Title: LRP1 (Uncharacterized protein), Sus scrofa

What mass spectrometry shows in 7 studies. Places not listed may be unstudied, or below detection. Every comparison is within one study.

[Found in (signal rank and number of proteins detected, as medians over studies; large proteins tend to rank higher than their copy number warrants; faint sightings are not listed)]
- airway leukocytes [no. 230 of 2400 (1 study)]
- lung lower lobe [no. 390 of 3200 (1 study)]
- lung upper lobe [no. 380 of 2900 (1 study)]
- lung [no. 470 of 2400 (1 study)]
- blood plasma [no. 410 of 1000 (1 study)]
- peripheral blood mononuclear cells [no. 1500 of 2800 (1 study)]
- right atrium [no. 2100 of 5200 (1 study)]
- right ventricle [no. 2100 of 5000 (1 study)]
- pancreas [no. 2600 of 6900 (1 study)]
- left atrium [no. 2300 of 5200 (1 study)]
- left ventricle [no. 2400 of 5000 (1 study)]
- pancreatic ductal organoids [no. 5300 of 8300 (1 study)]